== Macaca mulatta SNCG Gamma-synuclein [G7N202] ==

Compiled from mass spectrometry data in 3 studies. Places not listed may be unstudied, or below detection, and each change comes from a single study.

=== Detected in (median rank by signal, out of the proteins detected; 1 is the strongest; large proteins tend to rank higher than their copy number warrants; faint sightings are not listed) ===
* hypothalamus: #130 of 6100 (1 study)
* frontal pole: #160 of 6000 (1 study)
* entorhinal cortex: #93 of 1300 (1 study)
* supramarginal gyrus: #210 of 6200 (1 study)
* superior temporal gyrus: #230 of 6000 (1 study)
* hippocampus: #280 of 5800 (1 study)
* dorsolateral prefrontal cortex: #120 of 1100 (1 study)
* primary visual cortex: #140 of 1200 (1 study)
* femoral artery: #730 of 3500 (1 study)
* ileocecum: #1800 of 5300 (1 study)
* carotid artery: #1700 of 4500 (1 study)
* aortic arch: #2500 of 4800 (1 study)
* ovary: #2700 of 4400 (1 study)
* thyroid gland: #2900 of 5000 (1 study)
* uterus: #2900 of 4800 (1 study)
* duodenum: #3500 of 5900 (1 study)
* stomach: #3700 of 6600 (1 study)
* adrenal gland: #3900 of 7100 (1 study)
* cecum: #4100 of 6500 (1 study)
* fallopian tube: #4100 of 6400 (1 study)
* pituitary gland: #4600 of 7200 (1 study)

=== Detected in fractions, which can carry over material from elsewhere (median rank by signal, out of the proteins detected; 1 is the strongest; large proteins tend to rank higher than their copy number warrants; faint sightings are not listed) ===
* prefrontal cortex, heat-stable fraction: #23 of 1200 (1 study)

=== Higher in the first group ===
* ovary of female rhesus macaques; elderly (23-27 years) vs juvenile (3 years): 4.3x (n=4)